**Escherichia coli K-12 proteins in the Triton X-100 extract compared with the Tris-soluble extract (rows 1–205 of 1025)**

E. coli K-12 MG1655 grown in LB to early stationary phase was sonicated and separated into a Tris-soluble supernatant and a membrane pellet. The pellet was then extracted with Triton X-100. Comparing the two extracts shows which proteins partition with membranes and which stay soluble.

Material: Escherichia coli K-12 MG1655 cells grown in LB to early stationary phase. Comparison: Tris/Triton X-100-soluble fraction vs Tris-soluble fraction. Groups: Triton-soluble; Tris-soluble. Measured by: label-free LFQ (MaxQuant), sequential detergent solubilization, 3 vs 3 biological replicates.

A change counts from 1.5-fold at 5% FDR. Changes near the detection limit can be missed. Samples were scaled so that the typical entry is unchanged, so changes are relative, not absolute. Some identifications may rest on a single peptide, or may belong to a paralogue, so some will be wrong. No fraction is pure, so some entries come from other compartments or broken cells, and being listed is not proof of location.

Of 1100 proteins compared, 534 were higher and 491 lower in “Triton-soluble” than in “Tris-soluble”.

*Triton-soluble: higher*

| symbol | accession | protein | factor | replicates agreeing |
| --- | --- | --- | --- | --- |
| narG | P09152 | Respiratory nitrate reductase 1 alpha chain | 2800x | 3/3 |
| hemX | P09127 | Protein HemX | 1600x | 3/3 |
| bamA | P0A940 | Outer membrane protein assembly factor BamA | 1500x | 3/3 |
| cydA | P0ABJ9 | Cytochrome bd-I ubiquinol oxidase subunit 1 | 1400x | 3/3 |
| ppiD | P0ADY1 | Periplasmic chaperone PpiD | 1100x | 3/3 |
| ptsG | P69786 | PTS system glucose-specific EIICB component | 990x | 3/3 |
| ftsH | P0AAI3 | ATP-dependent zinc metalloprotease FtsH | 840x | 3/3 |
| dacA | P0AEB2 | D-alanyl-D-alanine carboxypeptidase DacA | 630x | 3/3 |
| mtlA | P00550 | PTS system mannitol-specific EIICBA component | 560x | 3/3 |
| dacC | P08506 | D-alanyl-D-alanine carboxypeptidase DacC | 410x | 3/3 |
| dcrB | P0AEE1 | Inner membrane lipoprotein DcrB | 350x | 3/3 |
| atpF | P0ABA0 | ATP synthase subunit b | 340x | 3/3 |
| hflK | P0ABC7 | Modulator of FtsH protease HflK | 330x | 3/3 |
| ndh | P00393 | Type II NADH:quinone oxidoreductase | 280x | 3/3 |
| dps | P0ABT2 | DNA protection during starvation protein | 260x | 3/3 |
| ynfF | P77783 | Probable dimethyl sulfoxide reductase chain YnfF | 260x | 3/3 |
| secD | P0AG90 | Protein translocase subunit SecD | 260x | 3/3 |
| atpH | P0ABA4 | ATP synthase subunit delta | 250x | 3/3 |
| nagE | P09323 | PTS system N-acetylglucosamine-specific EIICBA component | 240x | 3/3 |
| nuoC | P33599 | NADH-quinone oxidoreductase subunit C/D | 230x | 3/3 |
| wbbI | P37749 | Beta-1,6-galactofuranosyltransferase WbbI | 220x | 3/3 |
| nuoB | P0AFC7 | NADH-quinone oxidoreductase subunit B | 210x | 3/3 |
| ydgA | P77804 | Protein YdgA | 200x | 3/3 |
| sdhB | P07014 | Succinate dehydrogenase iron-sulfur subunit | 200x | 3/3 |
| acrA | P0AE06 | Multidrug efflux pump subunit AcrA | 190x | 3/3 |
| atpG | P0ABA6 | ATP synthase gamma chain | 190x | 3/3 |
| manX | P69797 | PTS system mannose-specific EIIAB component | 140x | 3/3 |
| mdtE | P37636 | Multidrug resistance protein MdtE | 140x | 3/3 |
| sdhA | P0AC41 | Succinate dehydrogenase flavoprotein subunit | 130x | 3/3 |
| dmsA | P18775 | Dimethyl sulfoxide reductase DmsA | 110x | 3/3 |
| frdB | P0AC47 | Fumarate reductase iron-sulfur subunit | 110x | 3/3 |
| slp | P37194 | Outer membrane protein Slp | 110x | 3/3 |
| treB | P36672 | PTS system trehalose-specific EIIBC component | 100x | 3/3 |
| frdA | P00363 | Fumarate reductase flavoprotein subunit | 100x | 3/3 |
| dld | P06149 | Quinone-dependent D-lactate dehydrogenase | 98x | 3/3 |
| oppF | P77737 | Oligopeptide transport ATP-binding protein OppF | 97x | 3/3 |
| gatC | P69831 | PTS system galactitol-specific EIIC component | 80x | 3/3 |
| damX | P11557 | Cell division protein DamX | 76x | 3/3 |
| yqjD | P64581 | Uncharacterized protein YqjD | 67x | 3/3 |
| dmsB | P18776 | Anaerobic dimethyl sulfoxide reductase chain B | 65x | 3/3 |
| elaB | P0AEH5 | Protein ElaB | 64x | 3/3 |
| atpD | P0ABB4 | ATP synthase subunit beta | 56x | 3/3 |
| atpA | P0ABB0 | ATP synthase subunit alpha | 55x | 3/3 |
| hybC | P0ACE0 | Hydrogenase-2 large chain | 50x | 3/3 |
| lptB | P0A9V1 | Lipopolysaccharide export system ATP-binding protein LptB | 41x | 3/3 |
| accA | P0ABD5 | Acetyl-coenzyme A carboxylase carboxyl transferase subunit alpha | 28x | 3/3 |
| tolB | P0A855 | Tol-Pal system protein TolB | 27x | 3/3 |
| bfr | P0ABD3 | Bacterioferritin | 24x | 3/3 |
| oppD | P76027 | Oligopeptide transport ATP-binding protein OppD | 24x | 3/3 |
| rseB | P0AFX9 | Sigma-E factor regulatory protein RseB | 19x | 3/3 |
| glpD | P13035 | Aerobic glycerol-3-phosphate dehydrogenase | 18x | 3/3 |

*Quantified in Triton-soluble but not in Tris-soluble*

| gene | accession | description | replicates detected |
| --- | --- | --- | --- |
| fdoG | P32176 | Formate dehydrogenase-O major subunit | 3/3 |
| narH | P11349 | Respiratory nitrate reductase 1 beta chain | 3/3 |
| metQ | P28635 | D-methionine-binding lipoprotein MetQ | 3/3 |
| lldD | P33232 | L-lactate dehydrogenase | 3/3 |
| fdnG | P24183 | Formate dehydrogenase, nitrate-inducible, major subunit | 3/3 |
| yhiI | P37626 | Uncharacterized protein YhiI | 3/3 |
| glpT | P08194 | Glycerol-3-phosphate transporter | 3/3 |
| yajG | P0ADA5 | Uncharacterized lipoprotein YajG | 3/3 |
| ybjP | P75818 | Uncharacterized lipoprotein YbjP | 3/3 |
| pntA | P07001 | NAD(P) transhydrogenase subunit alpha | 3/3 |
| bamD | P0AC02 | Outer membrane protein assembly factor BamD | 3/3 |
| yibN | P0AG27 | Uncharacterized protein YibN | 3/3 |
| yidC | P25714 | Membrane protein insertase YidC | 3/3 |
| ompW | P0A915 | Outer membrane protein W | 3/3 |
| ygaM | P0ADQ7 | Uncharacterized protein YgaM | 3/3 |
| fdoH | P0AAJ5 | Formate dehydrogenase-O iron-sulfur subunit | 3/3 |
| bamC | P0A903 | Outer membrane protein assembly factor BamC | 3/3 |
| hflC | P0ABC3 | Modulator of FtsH protease HflC | 3/3 |
| cydB | P0ABK2 | Cytochrome bd-I ubiquinol oxidase subunit 2 | 3/3 |
| mscS | P0C0S1 | Small-conductance mechanosensitive channel | 3/3 |
| acrB | P31224 | Multidrug efflux pump subunit AcrB | 3/3 |
| hybA | P0AAJ8 | Hydrogenase-2 operon protein HybA | 3/3 |
| nuoI | P0AFD6 | NADH-quinone oxidoreductase subunit I | 3/3 |
| btsT | P39396 | Pyruvate/proton symporter BtsT | 3/3 |
| mgtA | P0ABB8 | Magnesium-transporting ATPase, P-type 1 | 3/3 |
| manZ | P69805 | PTS system mannose-specific EIID component | 3/3 |
| mlaD | P64604 | Intermembrane phospholipid transport system binding protein MlaD | 3/3 |
| zntA | P37617 | Zinc/cadmium/lead-transporting P-type ATPase | 3/3 |
| zapG | P0ADW3 | Z-ring associated protein G | 3/3 |
| yiaF | P0ADK0 | Uncharacterized protein YiaF | 3/3 |
| lptD | P31554 | LPS-assembly protein LptD | 3/3 |
| gcd | P15877 | Quinoprotein glucose dehydrogenase | 3/3 |
| secY | P0AGA2 | Protein translocase subunit SecY | 3/3 |
| psd | P0A8K1 | Phosphatidylserine decarboxylase proenzyme | 3/3 |
| ydjY | P76220 | Uncharacterized protein YdjY | 3/3 |
| pntB | P0AB67 | NAD(P) transhydrogenase subunit beta | 3/3 |
| blc | P0A901 | Outer membrane lipoprotein Blc | 3/3 |
| cyoA | P0ABJ1 | Cytochrome bo(3) ubiquinol oxidase subunit 2 | 3/3 |
| yedD | P31063 | Uncharacterized lipoprotein YedD | 3/3 |
| ydcL | P64451 | Uncharacterized lipoprotein YdcL | 3/3 |
| bamB | P77774 | Outer membrane protein assembly factor BamB | 3/3 |
| yfdH | P77293 | Prophage bactoprenol glucosyl transferase homolog | 3/3 |
| wzzB | P76372 | Chain length determinant protein | 3/3 |
| mdtF | P37637 | Multidrug resistance protein MdtF | 3/3 |
| atpC | P0A6E6 | ATP synthase epsilon chain | 3/3 |
| ybhG | P75777 | UPF0194 membrane protein YbhG | 3/3 |
| glpF | P0AER0 | Glycerol uptake facilitator protein | 3/3 |
| lepB | P00803 | Signal peptidase I | 3/3 |
| wbbK | P37751 | Putative glycosyltransferase WbbK | 3/3 |
| ygiM | P0ADT8 | Uncharacterized protein YgiM | 3/3 |
| hybO | P69741 | Hydrogenase-2 small chain | 3/3 |
| aas | P31119 | Bifunctional protein Aas | 3/3 |

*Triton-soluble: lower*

| gene | accession | description | factor | replicates agreeing |
| --- | --- | --- | --- | --- |
| glcB | P37330 | Malate synthase G | 160x | 3/3 |
| adk | P69441 | Adenylate kinase | 130x | 2/2 |
| ileS | P00956 | Isoleucine--tRNA ligase | 120x | 3/3 |
| asnS | P0A8M0 | Asparagine--tRNA ligase | 110x | 3/3 |
| sucC | P0A836 | Succinate--CoA ligase [ADP-forming] subunit beta | 87x | 3/3 |
| glyA | P0A825 | Serine hydroxymethyltransferase | 81x | 2/2 |
| pheS | P08312 | Phenylalanine--tRNA ligase alpha subunit | 79x | 2/2 |
| pckA | P22259 | Phosphoenolpyruvate carboxykinase (ATP) | 59x | 2/2 |
| serS | P0A8L1 | Serine--tRNA ligase | 59x | 3/3 |
| yhgF | P46837 | Protein YhgF | 48x | 2/2 |
| leuS | P07813 | Leucine--tRNA ligase | 43x | 2/2 |
| hldD | P67910 | ADP-L-glycero-D-manno-heptose-6-epimerase | 41x | 2/2 |
| aspS | P21889 | Aspartate--tRNA ligase | 40x | 3/3 |
| ptsI | P08839 | Phosphoenolpyruvate-protein phosphotransferase | 38x | 3/3 |
| lysS | P0A8N3 | Lysine--tRNA ligase | 31x | 3/3 |
| purA | P0A7D4 | Adenylosuccinate synthetase | 31x | 3/3 |
| aceB | P08997 | Malate synthase A | 27x | 3/3 |
| pepT | P29745 | Peptidase T | 25x | 2/2 |
| fabB | P0A953 | 3-oxoacyl-[acyl-carrier-protein] synthase 1 | 25x | 3/3 |
| sucD | P0AGE9 | Succinate--CoA ligase [ADP-forming] subunit alpha | 24x | 3/3 |
| mglB | P0AEE5 | D-galactose/methyl-galactoside binding periplasmic protein MglB | 24x | 3/3 |
| ridA | P0AF93 | 2-iminobutanoate/2-iminopropanoate deaminase | 23x | 3/3 |
| yfcZ | P0AD33 | UPF0381 protein YfcZ | 21x | 2/2 |
| gnd | P00350 | 6-phosphogluconate dehydrogenase, decarboxylating | 20x | 3/3 |
| icd | P08200 | Isocitrate dehydrogenase [NADP] | 20x | 3/3 |
| tktA | P27302 | Transketolase 1 | 19x | 3/3 |
| ettA | P0A9W3 | Energy-dependent translational throttle protein EttA | 19x | 3/3 |
| rpoB | P0A8V2 | DNA-directed RNA polymerase subunit beta | 19x | 3/3 |
| ppc | P00864 | Phosphoenolpyruvate carboxylase | 19x | 2/2 |
| proS | P16659 | Proline--tRNA ligase | 19x | 3/3 |
| rpoC | P0A8T7 | DNA-directed RNA polymerase subunit beta' | 19x | 2/2 |
| hns | P0ACF8 | DNA-binding protein H-NS | 18x | 3/3 |
| acnB | P36683 | Aconitate hydratase B | 17x | 3/3 |
| mdh | P61889 | Malate dehydrogenase | 17x | 3/3 |
| gabT | P22256 | 4-aminobutyrate aminotransferase GabT | 17x | 2/2 |
| maeB | P76558 | NADP-dependent malic enzyme | 17x | 2/2 |
| valS | P07118 | Valine--tRNA ligase | 17x | 3/3 |
| greA | P0A6W5 | Transcription elongation factor GreA | 15x | 2/2 |
| rpiA | P0A7Z0 | Ribose-5-phosphate isomerase A | 15x | 3/3 |
| hupA | P0ACF0 | DNA-binding protein HU-alpha | 15x | 3/3 |
| pheT | P07395 | Phenylalanine--tRNA ligase beta subunit | 14x | 3/3 |
| luxS | P45578 | S-ribosylhomocysteine lyase | 14x | 2/2 |
| talB | P0A870 | Transaldolase B | 14x | 3/3 |
| gpmA | P62707 | 2,3-bisphosphoglycerate-dependent phosphoglycerate mutase | 14x | 3/3 |
| ahpC | P0AE08 | Alkyl hydroperoxide reductase C | 12x | 3/3 |
| rpsL | P0A7S3 | Small ribosomal subunit protein uS12 | 11x | 3/3 |
| rpsM | P0A7S9 | Small ribosomal subunit protein uS13 | 11x | 3/3 |
| aroK | P0A6D7 | Shikimate kinase 1 | 11x | 3/3 |
| fbaA | P0AB71 | Fructose-bisphosphate aldolase class 2 | 10x | 3/3 |
| aldA | P25553 | Lactaldehyde dehydrogenase | 10x | 3/3 |
| fbp | P0A993 | Fructose-1,6-bisphosphatase class 1 | 10x | 3/3 |

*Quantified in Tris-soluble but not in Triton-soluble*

| symbol | accession | description | replicates detected |
| --- | --- | --- | --- |
| rplT | P0A7L3 | Large ribosomal subunit protein bL20 | 3/3 |
| deoB | P0A6K6 | Phosphopentomutase | 3/3 |
| yjbJ | P68206 | UPF0337 protein YjbJ | 3/3 |
| cspA | P0A9X9 | Cold shock protein CspA | 3/3 |
| rplQ | P0AG44 | Large ribosomal subunit protein bL17 | 3/3 |
| talA | P0A867 | Transaldolase A | 3/3 |
| gntR | P0ACP5 | HTH-type transcriptional regulator GntR | 3/3 |
| gadB | P69910 | Glutamate decarboxylase beta | 3/3 |
| groES | P0A6F9 | Co-chaperonin GroES | 3/3 |
| acpP | P0A6A8 | Acyl carrier protein | 3/3 |
| frr | P0A805 | Ribosome-recycling factor | 3/3 |
| pfkA | P0A796 | ATP-dependent 6-phosphofructokinase isozyme 1 | 3/3 |
| glmS | P17169 | Glutamine--fructose-6-phosphate aminotransferase [isomerizing] | 3/3 |
| tktB | P33570 | Transketolase 2 | 3/3 |
| hupB | P0ACF4 | DNA-binding protein HU-beta | 3/3 |
| grxC | P0AC62 | Glutaredoxin 3 | 3/3 |
| nusA | P0AFF6 | Transcription termination/antitermination protein NusA | 3/3 |
| bcp | P0AE52 | Peroxiredoxin Bcp | 3/3 |
| acs | P27550 | Acetyl-coenzyme A synthetase | 3/3 |
| prlC | P27298 | Oligopeptidase A | 3/3 |
| grxB | P0AC59 | Glutaredoxin 2 | 3/3 |
| yfbU | P0A8W8 | UPF0304 protein YfbU | 3/3 |
| manA | P00946 | Mannose-6-phosphate isomerase | 3/3 |
| accB | P0ABD8 | Biotin carboxyl carrier protein of acetyl-CoA carboxylase | 3/3 |
| preT | P76440 | NAD-dependent dihydropyrimidine dehydrogenase subunit PreT | 3/3 |
| hchA | P31658 | Protein/nucleic acid deglycase 1 | 3/3 |
| yahK | P75691 | Aldehyde reductase YahK | 3/3 |
| aspC | P00509 | Aspartate aminotransferase | 3/3 |
| ribB | P0A7J0 | 3,4-dihydroxy-2-butanone 4-phosphate synthase | 3/3 |
| nfsB | P38489 | Oxygen-insensitive NAD(P)H nitroreductase | 3/3 |
| hdhA | P0AET8 | 7alpha-hydroxysteroid dehydrogenase | 3/3 |
| argS | P11875 | Arginine--tRNA ligase | 3/3 |
| kbl | P0AB77 | 2-amino-3-ketobutyrate coenzyme A ligase | 3/3 |
| hisS | P60906 | Histidine--tRNA ligase | 3/3 |
| hemL | P23893 | Glutamate-1-semialdehyde 2,1-aminomutase | 3/3 |
| hinT | P0ACE7 | Purine nucleoside phosphoramidase | 3/3 |
| nadE | P18843 | NH(3)-dependent NAD(+) synthetase | 3/3 |
| fumA | P0AC33 | Fumarate hydratase class I, aerobic | 3/3 |
| yahO | P75694 | Uncharacterized protein YahO | 3/3 |
| nagB | P0A759 | Glucosamine-6-phosphate deaminase | 3/3 |
| gpmI | P37689 | 2,3-bisphosphoglycerate-independent phosphoglycerate mutase | 3/3 |
| nrdA | P00452 | Ribonucleoside-diphosphate reductase 1 subunit alpha | 3/3 |
| pepQ | P21165 | Xaa-Pro dipeptidase | 3/3 |
| garR | P0ABQ2 | 2-hydroxy-3-oxopropionate reductase | 3/3 |
| dkgA | Q46857 | Methylglyoxal reductase DkgA | 3/3 |
| rfbA | P37744 | Glucose-1-phosphate thymidylyltransferase 1 | 3/3 |
| gltX | P04805 | Glutamate--tRNA ligase | 3/3 |
| gnsB | P77695 | Protein GnsB | 3/3 |
| acuI | P26646 | Probable acrylyl-CoA reductase AcuI | 3/3 |
| fabF | P0AAI5 | 3-oxoacyl-[acyl-carrier-protein] synthase 2 | 3/3 |
| osmC | P0C0L2 | Peroxiredoxin OsmC | 3/3 |

Proteins higher in the Triton X-100 extract are mostly inner membrane enzymes and transporters, among them nitrate reductase, cytochrome bd, NADH dehydrogenase, succinate dehydrogenase, ATP synthase and PTS permeases, along with envelope proteins such as BamA and PpiD. Proteins lower in the detergent extract are mainly cytoplasmic: aminoacyl-tRNA ligases, TCA cycle and pentose phosphate enzymes, and RNA polymerase. Dps, a nucleoid-binding protein, is also much higher in the detergent extract, so not every enriched protein is a membrane protein.